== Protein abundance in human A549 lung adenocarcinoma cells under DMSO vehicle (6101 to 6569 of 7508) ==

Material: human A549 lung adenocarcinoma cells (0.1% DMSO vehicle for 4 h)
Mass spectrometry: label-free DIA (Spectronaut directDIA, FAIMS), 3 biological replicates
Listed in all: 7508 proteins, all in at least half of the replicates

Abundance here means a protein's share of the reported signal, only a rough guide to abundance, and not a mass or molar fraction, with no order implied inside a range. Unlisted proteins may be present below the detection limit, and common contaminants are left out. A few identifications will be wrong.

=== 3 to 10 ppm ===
AAGAB (Alpha- and gamma-adaptin-binding protein p34)
ABCA3 (Phospholipid-transporting ATPase ABCA3)
ABCD4 (Lysosomal cobalamin transporter ABCD4)
ABHD17C (Alpha/beta hydrolase domain-containing protein 17C)
ACOT4 (Peroxisomal succinyl-coenzyme A thioesterase)
ACSM3 (Acyl-coenzyme A synthetase ACSM3, mitochondrial)
ACTR6 (Actin-related protein 6)
ADAM17 (Disintegrin and metalloproteinase domain-containing protein 17)
ADAT1 (tRNA-specific adenosine deaminase 1)
ADCY3 (Adenylate cyclase type 3)
ADISSP (Adipose-secreted signaling protein)
AFG1L (AFG1-like ATPase)
AMOTL1 (Angiomotin-like protein 1)
ANK1 (Ankyrin-1)
ANK3 (Ankyrin-3)
APBB1 (Amyloid beta precursor protein binding family B member 1)
ARHGAP11A (Rho GTPase-activating protein 11A)
ARHGAP27 (Rho GTPase-activating protein 27)
ARHGAP39 (Rho GTPase-activating protein 39)
ARNT (Aryl hydrocarbon receptor nuclear translocator)
ASB1 (Ankyrin repeat and SOCS box protein 1)
ATF7IP (Activating transcription factor 7-interacting protein 1)
ATG101 (Autophagy-related protein 101)
ATXN1L (Ataxin-1-like)
AZI2 (5-azacytidine-induced protein 2)
B3GALT5 (Beta-1,3-galactosyltransferase 5)
B3GNT2 (N-acetyllactosaminide beta-1,3-N-acetylglucosaminyltransferase 2)
BAAT (Bile acid-CoA:amino acid N-acyltransferase)
BBX (HMG box transcription factor BBX)
BCL2L2 (Bcl-2-like protein 2)
BLTP3A (Bridge-like lipid transfer protein family member 3A)
BMP1 (Bone morphogenetic protein 1)
BRD1 (Bromodomain-containing protein 1)
BRD3 (Bromodomain-containing protein 3)
BRK1 (Protein BRICK1)
BRPF1 (Peregrin)
BSDC1 (BSD domain-containing protein 1)
BTBD2 (BTB/POZ domain-containing protein 2)
C19orf47 (Uncharacterized protein C19orf47)
C1orf122 (Uncharacterized protein C1orf122)
C1orf174 (UPF0688 protein C1orf174)
C1orf198 (Uncharacterized protein C1orf198)
C1R (Complement C1r subcomponent)
C2orf76 (UPF0538 protein C2orf76)
C3orf33 (Protein C3orf33)
C6orf120 (UPF0669 protein C6orf120)
C7orf25 (UPF0415 protein C7orf25)
CAMKK2 (Calcium/calmodulin-dependent protein kinase kinase 2)
CAPN15 (Calpain-15)
CARD6 (Caspase recruitment domain-containing protein 6)
CASC3 (Protein CASC3)
CBX4 (E3 SUMO-protein ligase CBX4)
CCDC63 (Coiled-coil domain-containing protein 63)
CCDC77 (Coiled-coil domain-containing protein 77)
CCDC92 (Coiled-coil domain-containing protein 92)
CCDC9B (Coiled-coil domain-containing protein 9B)
CCM2 (Cerebral cavernous malformations 2 protein)
CD320 (CD320 antigen)
CD99 (CD99 antigen)
CD99L2 (CD99 antigen-like protein 2)
CDAN1 (Codanin-1)
CDC42SE2 (CDC42 small effector protein 2)
CDCA2 (Cell division cycle-associated protein 2)
CDCA5 (Sororin)
CDK16 (Cyclin-dependent kinase 16)
CDYL (Chromodomain Y-like protein)
CENPC (Centromere protein C)
CENPT (Centromere protein T)
CEP192 (Centrosomal protein of 192 kDa)
CETN2 (Centrin-2)
CGN (Cingulin)
CHCHD7 (Coiled-coil-helix-coiled-coil-helix domain-containing protein 7)
CHML (Rab proteins geranylgeranyltransferase component A 2)
CHN1 (N-chimaerin)
CHST12 (Carbohydrate sulfotransferase 12)
CHST3 (Carbohydrate sulfotransferase 3)
CLCN5 (H(+)/Cl(-) exchange transporter 5)
CLCN6 (H(+)/Cl(-) exchange transporter 6)
CMC4 (Cx9C motif-containing protein 4)
CMPK2 (UMP-CMP kinase 2, mitochondrial)
CMTM4 (CKLF-like MARVEL transmembrane domain-containing protein 4)
CNOT11 (CCR4-NOT transcription complex subunit 11)
COL4A1 (Collagen alpha-1(IV) chain)
COL4A2 (Collagen alpha-2(IV) chain)
COMMD3 (COMM domain-containing protein 3)
COMMD6 (COMM domain-containing protein 6)
COPZ2 (Coatomer subunit zeta-2)
CROCC (Rootletin)
CRYL1 (Lambda-crystallin homolog)
CRYM (Ketimine reductase mu-crystallin)
CTDSPL2 (CTD small phosphatase-like protein 2)
CTNNAL1 (Alpha-catulin)
CTSA (Lysosomal protective protein)
CWF19L2 (CWF19-like protein 2)
CYB5R2 (NADH-cytochrome b5 reductase 2)
CYFIP2 (Cytoplasmic FMR1-interacting protein 2)
CYHR1 (Cysteine and histidine-rich protein 1)
CYP4F11 (Cytochrome P450 4F11)
DCAF5 (DDB1- and CUL4-associated factor 5)
DCDC2 (Doublecortin domain-containing protein 2)
DCUN1D3 (DCN1-like protein 3)
DDHD1 (Phospholipase DDHD1)
DENND3 (DENN domain-containing protein 3)
DENND4A (C-myc promoter-binding protein)
DENND4B (DENN domain-containing protein 4B)
DGCR8 (Microprocessor complex subunit DGCR8)
DGKZ (Diacylglycerol kinase zeta)
DGUOK (Deoxyguanosine kinase, mitochondrial)
DIAPH3 (Protein diaphanous homolog 3)
DIP2C (Disco-interacting protein 2 homolog C)
DIS3L (DIS3-like exonuclease 1)
DMXL1 (DmX-like protein 1)
DNAJB2 (DnaJ homolog subfamily B member 2)
DNM3 (Dynamin-3)
DNMT3A (DNA (cytosine-5)-methyltransferase 3A)
DR1 (Protein Dr1)
DUS4L (tRNA-dihydrouridine(20a/20b) synthase [NAD(P)+]-like)
DUSP1 (Dual specificity protein phosphatase 1)
DVL3 (Segment polarity protein dishevelled homolog DVL-3)
DYNC2I2 (Cytoplasmic dynein 2 intermediate chain 2)
DYRK1B (Dual specificity tyrosine-phosphorylation-regulated kinase 1B)
EDRF1 (Erythroid differentiation-related factor 1)
EHMT2 (Histone-lysine N-methyltransferase EHMT2)
ELAC1 (Zinc phosphodiesterase ELAC protein 1)
ELF1 (ETS-related transcription factor Elf-1)
ELL (RNA polymerase II elongation factor ELL)
ELL2 (RNA polymerase II elongation factor ELL2)
ELP5 (Elongator complex protein 5)
EMSY (BRCA2-interacting transcriptional repressor EMSY)
ENOSF1 (Mitochondrial enolase superfamily member 1)
ENPP1 (Ectonucleotide pyrophosphatase/phosphodiesterase family member 1)
EPB41L5 (Band 4.1-like protein 5)
EPCAM (Epithelial cell adhesion molecule)
EPG5 (Ectopic P granules protein 5 homolog)
ESRRA (Steroid hormone receptor ERR1)
ETV3 (ETS translocation variant 3)
EXOG (Nuclease EXOG, mitochondrial)
FAM53C (Protein FAM53C)
FAM89A (Protein FAM89A)
FAM8A1 (Protein FAM8A1)
FANCA (Fanconi anemia group A protein)
FARP1 (FERM, ARHGEF and pleckstrin domain-containing protein 1)
FAS (Tumor necrosis factor receptor superfamily member 6)
FBXL20 (F-box/LRR-repeat protein 20)
FBXO28 (F-box only protein 28)
FBXO6 (F-box only protein 6)
FERRY3 (Ferry endosomal RAB5 effector complex subunit 3)
FGGY (FGGY carbohydrate kinase domain-containing protein)
FIG4 (Polyphosphoinositide phosphatase)
FLYWCH1 (FLYWCH-type zinc finger-containing protein 1)
FPGS (Folylpolyglutamate synthase, mitochondrial)
FSTL3 (Follistatin-related protein 3)
GBA2 (Non-lysosomal glucosylceramidase)
GBP4 (Guanylate-binding protein 4)
GEN1 (Flap endonuclease GEN homolog 1)
GET1 (Guided entry of tail-anchored proteins factor 1)
GFOD2 (Glucose-fructose oxidoreductase domain-containing protein 2)
GINS2 (DNA replication complex GINS protein PSF2)
GLI2 (Zinc finger protein GLI2)
GLUD2 (Glutamate dehydrogenase 2, mitochondrial)
GLUL (Glutamine synthetase)
GNB5 (Guanine nucleotide-binding protein subunit beta-5)
GORAB (RAB6-interacting golgin)
GPATCH11 (G patch domain-containing protein 11)
GPATCH2 (G patch domain-containing protein 2)
GPBP1 (Vasculin)
GPR39 (G-protein coupled receptor 39)
GPRASP2 (G-protein coupled receptor-associated sorting protein 2)
GRAMD2B (GRAM domain-containing protein 2B)
GRK5 (G protein-coupled receptor kinase 5)
GSTA4 (Glutathione S-transferase A4)
GSTCD (Glutathione S-transferase C-terminal domain-containing protein)
GTF2H3 (General transcription factor IIH subunit 3)
GTF2H4 (General transcription factor IIH subunit 4)
HAUS3 (HAUS augmin-like complex subunit 3)
HDDC3 (Guanosine-3',5'-bis(diphosphate) 3'-pyrophosphohydrolase MESH1)
HDGFL3 (Hepatoma-derived growth factor-related protein 3)
HEATR6 (HEAT repeat-containing protein 6)
HMGA2 (High mobility group protein HMGI-C)
HMGN1 (Non-histone chromosomal protein HMG-14)
HNF1A (Hepatocyte nuclear factor 1-alpha)
HSPBAP1 (HSPB1-associated protein 1)
IDUA (Alpha-L-iduronidase)
IFT140 (Intraflagellar transport protein 140 homolog)
IGFBP2 (Insulin-like growth factor-binding protein 2)
IGFBP3 (Insulin-like growth factor-binding protein 3)
IGFBP6 (Insulin-like growth factor-binding protein 6)
IMUP (Immortalization up-regulated protein)
INO80 (Chromatin-remodeling ATPase INO80)
INPP5F (Phosphatidylinositide phosphatase SAC2)
IRF2 (Interferon regulatory factor 2)
IRS1 (Insulin receptor substrate 1)
ITM2C (Integral membrane protein 2C)
JADE2 (E3 ubiquitin-protein ligase Jade-2)
JMJD1C (Probable JmjC domain-containing histone demethylation protein 2C)
JPT2 (Jupiter microtubule associated homolog 2)
KANSL1 (KAT8 regulatory NSL complex subunit 1)
KANSL3 (KAT8 regulatory NSL complex subunit 3)
KAT8 (Histone acetyltransferase KAT8)
KCTD10 (BTB/POZ domain-containing adapter for CUL3-mediated RhoA degradation protein 3)
KCTD18 (BTB/POZ domain-containing protein KCTD18)
KDM5B (Lysine-specific demethylase 5B)
KDM8 (Bifunctional peptidase and arginyl-hydroxylase JMJD5)
KIF20A (Kinesin-like protein KIF20A)
KIFC1 (Kinesin-like protein KIFC1)
KLF5 (Krueppel-like factor 5)
KLHL26 (Kelch-like protein 26)
KLHL9 (Kelch-like protein 9)
L3MBTL3 (Lethal(3)malignant brain tumor-like protein 3)
LAMB2 (Laminin subunit beta-2)
LETMD1 (LETM1 domain-containing protein 1)
LIN28B (Protein lin-28 homolog B)
LIN9 (Protein lin-9 homolog)
LIX1L (LIX1-like protein)
LMTK2 (Serine/threonine-protein kinase LMTK2)
LPIN2 (Phosphatidate phosphatase LPIN2)
LPXN (Leupaxin)
LRP8 (Low-density lipoprotein receptor-related protein 8)
LRRC1 (Leucine-rich repeat-containing protein 1)
MACO1 (Macoilin)
MACROD1 (ADP-ribose glycohydrolase MACROD1)
MAFF (Transcription factor MafF)
MAN2B2 (Epididymis-specific alpha-mannosidase)
MAP2K5 (Dual specificity mitogen-activated protein kinase kinase 5)
MAP3K11 (Mitogen-activated protein kinase kinase kinase 11)
MAPK7 (Mitogen-activated protein kinase 7)
MAPKAP1 (Target of rapamycin complex 2 subunit MAPKAP1)
MARS2 (Methionine--tRNA ligase, mitochondrial)
MCAM (Cell surface glycoprotein MUC18)
MCRIP2 (MAPK regulated corepressor interacting protein 2)
MED13L (Mediator of RNA polymerase II transcription subunit 13-like)
MELK (Maternal embryonic leucine zipper kinase)
MIER1 (Mesoderm induction early response protein 1)
MIER3 (Mesoderm induction early response protein 3)
MITF (Microphthalmia-associated transcription factor)
MMADHC (Cobalamin trafficking protein CblD)
MOB3A (MOB kinase activator 3A)
MPP2 (MAGUK p55 subfamily member 2)
MRFAP1 (MORF4 family-associated protein 1)
MRPS18C (Small ribosomal subunit protein bS18m)
MTMR3 (Phosphatidylinositol-3,5-bisphosphate 3-phosphatase MTMR3)
MTSS2 (Protein MTSS 2)
MUC1 (Mucin-1)
MYH7B (Myosin-7B)
MYO1D (Unconventional myosin-Id)
MZT2B/MZT2A (Mitotic-spindle organizing protein 2B)
N4BP2 (NEDD4-binding protein 2)
NAGPA (N-acetylglucosamine-1-phosphodiester alpha-N-acetylglucosaminidase)
NARF (Nuclear prelamin A recognition factor)
NBEA (Neurobeachin)
NCKAP5L (Nck-associated protein 5-like)
NCOA6 (Nuclear receptor coactivator 6)
NEBL (Nebulette)
NEDD9 (Enhancer of filamentation 1)
NEIL2 (Endonuclease 8-like 2)
NFKBIA (NF-kappa-B inhibitor alpha)
NGEF (Ephexin-1)
NKAP (NF-kappa-B-activating protein)
NME6 (Nucleoside diphosphate kinase 6)
NR1H2/NR1H3 (Oxysterols receptor LXR-beta)
NR2F2 (COUP transcription factor 2)
NR4A1 (Nuclear receptor subfamily 4immunitygroup A member 1)
NRBP2 (Nuclear receptor-binding protein 2)
NTAN1 (Protein N-terminal asparagine amidohydrolase)
NTAQ1 (Protein N-terminal glutamine amidohydrolase)
OSBPL2 (Oxysterol-binding protein-related protein 2)
OSGEPL1 (tRNA N6-adenosine threonylcarbamoyltransferase, mitochondrial)
OTUD7B (OTU domain-containing protein 7B)
OXNAD1 (Oxidoreductase NAD-binding domain-containing protein 1)
PACS2 (Phosphofurin acidic cluster sorting protein 2)
PAPOLG (Poly(A) polymerase gamma)
PAPPA (Pappalysin-1)
PARP2 (Poly [ADP-ribose] polymerase 2)
PARS2 (Probable proline--tRNA ligase, mitochondrial)
PAXIP1 (PAX-interacting protein 1)
PCDHA5 (Protocadherin alpha-5)
PCGF5 (Polycomb group RING finger protein 5)
PDE3A (cGMP-inhibited 3',5'-cyclic phosphodiesterase 3A)
PDK4 ([Pyruvate dehydrogenase (acetyl-transferring)] kinase isozyme 4, mitochondrial)
PDLIM2 (PDZ and LIM domain protein 2)
PEMT (Phosphatidylethanolamine N-methyltransferase)
PGGHG (Protein-glucosylgalactosylhydroxylysine glucosidase)
PHACTR2 (Phosphatase and actin regulator 2)
PHF1 (PHD finger protein 1)
PHF19 (PHD finger protein 19)
PHLDB1 (Pleckstrin homology-like domain family B member 1)
PIAS1 (E3 SUMO-protein ligase PIAS1)
PIGA (Phosphatidylinositol N-acetylglucosaminyltransferase subunit A)
PIGQ (Phosphatidylinositol N-acetylglucosaminyltransferase subunit Q)
PITPNC1 (Cytoplasmic phosphatidylinositol transfer protein 1)
PJA2 (E3 ubiquitin-protein ligase Praja-2)
PLA2G15 (Lysosomal phospholipase A and acyltransferase)
PLCXD3 (PI-PLC X domain-containing protein 3)
PLEKHA3 (Pleckstrin homology domain-containing family A member 3)
PLEKHA4 (Pleckstrin homology domain-containing family A member 4)
PLEKHA8 (Pleckstrin homology domain-containing family A member 8)
PLEKHH2 (Pleckstrin homology domain-containing family H member 2)
PLEKHM1 (Pleckstrin homology domain-containing family M member 1)
PLPP6 (Polyisoprenoid diphosphate/phosphate phosphohydrolase PLPP6)
PMF1 (Polyamine-modulated factor 1)
POGLUT2 (Protein O-glucosyltransferase 2)
POLR3G (DNA-directed RNA polymerase III subunit RPC7)
POMT1 (Protein O-mannosyl-transferase 1)
POMT2 (Protein O-mannosyl-transferase 2)
PORCN (Protein-serine O-palmitoleoyltransferase porcupine)
POT1 (Protection of telomeres protein 1)
POTEM/POTEH/POTEG (Putative POTE ankyrin domain family member M)
PPCDC (Phosphopantothenoylcysteine decarboxylase)
PPIP5K1 (Inositol hexakisphosphate and diphosphoinositol-pentakisphosphate kinase 1)
PPL (Periplakin)
PPP1R3D (Protein phosphatase 1 regulatory subunit 3D)
PPP2R3C (Serine/threonine-protein phosphatase 2A regulatory subunit B'' subunit gamma)
PPP3CB (Serine/threonine-protein phosphatase 2B catalytic subunit beta isoform)
PPP3CC (Serine/threonine-protein phosphatase 2B catalytic subunit gamma isoform)
PRKCZ (Protein kinase C zeta type)
PRKD1 (Serine/threonine-protein kinase D1)
PRPF18 (Pre-mRNA-splicing factor 18)
PRPF38B (Pre-mRNA-splicing factor 38B)
PRR12 (Proline-rich protein 12)
PSD3 (PH and SEC7 domain-containing protein 3)
PTPMT1 (Phosphatidylglycerophosphatase and protein-tyrosine phosphatase 1)
PTPN13 (Tyrosine-protein phosphatase non-receptor type 13)
PTPRE (Receptor-type tyrosine-protein phosphatase epsilon)
R3HCC1 (R3H and coiled-coil domain-containing protein 1)
R3HCC1L (Coiled-coil domain-containing protein R3HCC1L)
RAB11FIP2 (Rab11 family-interacting protein 2)
RAB28 (Ras-related protein Rab-28)
RAB33B (Ras-related protein Rab-33B)
RAD17 (Cell cycle checkpoint protein RAD17)
RALGPS2 (Ras-specific guanine nucleotide-releasing factor RalGPS2)
RASSF3 (Ras association domain-containing protein 3)
RASSF6 (Ras association domain-containing protein 6)
RBIS (Ribosomal biogenesis factor)
RBL1 (Retinoblastoma-like protein 1)
RBSN (Rabenosyn-5)
RC3H2 (Roquin-2)
REL (Proto-oncogene c-Rel)
RFWD3 (E3 ubiquitin-protein ligase RFWD3)
RGPD1/RGPD2 (RANBP2-like and GRIP domain-containing protein 1)
RHOC (Rho-related GTP-binding protein RhoC)
RMC1 (Regulator of MON1-CCZ1 complex)
RNF121 (E3 ubiquitin ligase RNF121)
RNF135 (E3 ubiquitin-protein ligase RNF135)
RNF19A (E3 ubiquitin-protein ligase RNF19A)
RNF31 (E3 ubiquitin-protein ligase RNF31)
RNF34 (E3 ubiquitin-protein ligase RNF34)
RNF5 (E3 ubiquitin-protein ligase RNF5)
RNLS (Renalase)
RNPC3 (RNA-binding region-containing protein 3)
RPS19BP1 (Active regulator of SIRT1)
RXYLT1 (Ribitol-5-phosphate xylosyltransferase 1)
RYBP (RING1 and YY1-binding protein)
SAC3D1 (SAC3 domain-containing protein 1)
SACS (Sacsin)
SEC11C (Signal peptidase complex catalytic subunit SEC11C)
SECISBP2 (Selenocysteine insertion sequence-binding protein 2)
SETMAR (Histone-lysine N-methyltransferase SETMAR)
SFR1 (Swi5-dependent recombination DNA repair protein 1 homolog)
SFRP1 (Secreted frizzled-related protein 1)
SGK3 (Serine/threonine-protein kinase Sgk3)
SGTB (Small glutamine-rich tetratricopeptide repeat-containing protein beta)
SH3BP2 (SH3 domain-binding protein 2)
SHB (SH2 domain-containing adapter protein B)
SHFL (Shiftless antiviral inhibitor of ribosomal frameshifting protein)
SHROOM1 (Protein Shroom1)
SIAE (Sialate O-acetylesterase)
SIAH1 (E3 ubiquitin-protein ligase SIAH1)
SIN3B (Paired amphipathic helix protein Sin3b)
SIRT5 (NAD-dependent protein deacylase sirtuin-5, mitochondrial)
SLC22A5 (Organic cation/carnitine transporter 2)
SLC25A35 (Solute carrier family 25 member 35)
SLC25A36 (Solute carrier family 25 member 36)
SLC25A40 (Mitochondrial glutathione transporter SLC25A40)
SLC5A6 (Sodium-dependent multivitamin transporter)
SLC9A1 (Sodium/hydrogen exchanger 1)
SMDT1 (Essential MCU regulator, mitochondrial)
SMIM26 (Small integral membrane protein 26)
SMURF2 (E3 ubiquitin-protein ligase SMURF2)
SMYD2 (N-lysine methyltransferase SMYD2)
SMYD4 (Protein-lysine N-methyltransferase SMYD4)
SNAPC1 (snRNA-activating protein complex subunit 1)
SNAPIN (SNARE-associated protein Snapin)
SNTB1 (Beta-1-syntrophin)
SNX13 (Sorting nexin-13)
SOX9 (Transcription factor SOX-9)
SP3 (Transcription factor Sp3)
SPIRE1 (Protein spire homolog 1)
SPRY4 (Protein sprouty homolog 4)
SPTB (Spectrin beta chain, erythrocytic)
SRSF4 (Serine/arginine-rich splicing factor 4)
ST7 (Suppressor of tumorigenicity 7 protein)
STAM2 (Signal transducing adapter molecule 2)
STARD3 (StAR-related lipid transfer protein 3)
STARD7 (StAR-related lipid transfer protein 7, mitochondrial)
STEAP1 (STEAP1 protein)
STX2 (Syntaxin-2)
SUMF1 (Formylglycine-generating enzyme)
SYDE1 (Rho GTPase-activating protein SYDE1)
SZT2 (KICSTOR complex protein SZT2)
TACC3 (Transforming acidic coiled-coil-containing protein 3)
TAF5L (TAF5-like RNA polymerase II p300/CBP-associated factor-associated factor 65 kDa subunit 5L)
TAGLN (Transgelin)
TANGO6 (Transport and Golgi organization protein 6 homolog)
TASOR2 (Protein TASOR 2)
TBC1D20 (TBC1 domain family member 20)
TEDC1 (Tubulin epsilon and delta complex protein 1)
TEPSIN (AP-4 complex accessory subunit Tepsin)
TFPI (Tissue factor pathway inhibitor)
TGFBRAP1 (Transforming growth factor-beta receptor-associated protein 1)
THAP12 (52 kDa repressor of the inhibitor of the protein kinase)
THBS1 (Thrombospondin-1)
TM2D3 (TM2 domain-containing protein 3)
TMEM181 (Transmembrane protein 181)
TMEM38B (Trimeric intracellular cation channel type B)
TMEM65 (Transmembrane protein 65)
TMTC4 (Protein O-mannosyl-transferase TMTC4)
TOP3A (DNA topoisomerase 3-alpha)
TRAF1 (TNF receptor-associated factor 1)
TRAF3IP1 (TRAF3-interacting protein 1)
TRAFD1 (TRAF-type zinc finger domain-containing protein 1)
TREX1 (Three-prime repair exonuclease 1)
TRIM68 (E3 ubiquitin-protein ligase TRIM68)
TRIML2 (Probable E3 ubiquitin-protein ligase TRIML2)
TRIR (Telomerase RNA component interacting RNase)
TRMT61B (tRNA (adenine(58)-N(1))-methyltransferase, mitochondrial)
TSC22D1 (TSC22 domain family protein 1)
TSR2 (Pre-rRNA-processing protein TSR2 homolog)
TSTD2 (Thiosulfate sulfurtransferase/rhodanese-like domain-containing protein 2)
TTC21B (Tetratricopeptide repeat protein 21B)
TTC39B (Tetratricopeptide repeat protein 39B)
TTI2 (TELO2-interacting protein 2)
TTL (Tubulin--tyrosine ligase)
TUBGCP6 (Gamma-tubulin complex component 6)
TUT4 (Terminal uridylyltransferase 4)
TWNK (Twinkle mtDNA helicase)
TYW3 (tRNA wybutosine-synthesizing protein 3 homolog)
UBE2F (NEDD8-conjugating enzyme UBE2F)
UBR3 (E3 ubiquitin-protein ligase UBR3)
UBXN8 (UBX domain-containing protein 8)
UGT1A6 (UDP-glucuronosyltransferase 1A6)
ULBP2 (UL16-binding protein 2)
UNC119 (Protein unc-119 homolog A)
UNC13A (Protein unc-13 homolog A)
UNC13B (Protein unc-13 homolog B)
USP54 (Ubiquitin carboxyl-terminal hydrolase 54)
UTP23 (rRNA-processing protein UTP23 homolog)
UXT (Protein UXT)
VCAN (Versican core protein)
WDCP (WD repeat and coiled-coil-containing protein)
WDR59 (GATOR2 complex protein WDR59)
WDR83 (WD repeat domain-containing protein 83)
WIZ (Protein Wiz)
WWTR1 (WW domain-containing transcription regulator protein 1)
XYLB (Xylulose kinase)
XYLT2 (Xylosyltransferase 2)
YAF2 (YY1-associated factor 2)
ZBTB11 (Zinc finger and BTB domain-containing protein 11)
ZBTB38 (Zinc finger and BTB domain-containing protein 38)
ZBTB41 (Zinc finger and BTB domain-containing protein 41)
ZDHHC21 (Palmitoyltransferase ZDHHC21)
ZNF143 (Zinc finger protein 143)
ZNF217 (Zinc finger protein 217)
ZNF428 (Zinc finger protein 428)
ZNF451 (E3 SUMO-protein ligase ZNF451)
ZNF511 (Zinc finger protein 511)
ZNF512B (Zinc finger protein 512B)
ZNF618 (Zinc finger protein 618)
ZNF629 (Zinc finger protein 629)
ZNF845 (Zinc finger protein 845)